**YME1L1, YME1-like 1 ATPase, Sus scrofa**

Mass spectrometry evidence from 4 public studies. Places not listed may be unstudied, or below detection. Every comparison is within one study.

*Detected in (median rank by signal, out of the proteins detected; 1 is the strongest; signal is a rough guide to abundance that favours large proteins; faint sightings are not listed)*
* granulosa cells  #1300 of 4300 (1 study)
* pancreatic ductal organoids  #2100 of 8300 (1 study)
* left ventricle  #1900 of 5000 (1 study)
* right ventricle  #2100 of 5000 (1 study)
* ileum  #1700 of 3300 (1 study)
* cecum  #2000 of 3500 (1 study)
* left atrium  #2400 of 5200 (1 study)
* right atrium  #2500 of 5200 (1 study)